**Pseudomonas aeruginosa nuoF – NADH-quinone oxidoreductase subunit F**

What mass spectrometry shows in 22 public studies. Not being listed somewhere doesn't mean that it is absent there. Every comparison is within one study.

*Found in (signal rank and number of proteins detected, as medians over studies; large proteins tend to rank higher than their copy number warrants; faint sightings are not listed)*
  pellicle biofilm: no. 220 of 1800 (1 study)
  cultured cells (Pseudomonas aeruginosa with Pseudomonas phage WCHPA-P1): no. 340 of 3400 (1 study)
  cultured cells: no. 410 of 2700 (16 studies, middle half 260 to 470)
  intracellular in epithelial cells (Pseudomonas aeruginosa with Homo sapiens): no. 960 of 4200 (1 study)
  cultured cells (Pseudomonas aeruginosa with Pseudomonas phage phiKZ): no. 820 of 3000 (2 studies, 260 to 1400)

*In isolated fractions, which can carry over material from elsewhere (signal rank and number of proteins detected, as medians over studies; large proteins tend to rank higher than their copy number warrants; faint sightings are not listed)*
  cultured cells, membranes: no. 170 of 3600 (1 study)
  cultured cells, extracellular vesicles: no. 420 of 1800 (1 study)
  cultured cells, soluble fraction: no. 630 of 2200 (1 study)

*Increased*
  carbenicillin (4 h) vs untreated 4 h control — Pseudomonas aeruginosa clinical isolate LESB58 grown in cation-adjusted Mueller-Hinton broth — 1.5x (n=4)

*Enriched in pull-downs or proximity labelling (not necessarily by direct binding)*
  heme probe IW02 vs DMSO — probe-labelled, biotin-enriched proteins from Pseudomonas aeruginosa PAO1 cells — 2.5x (n=4)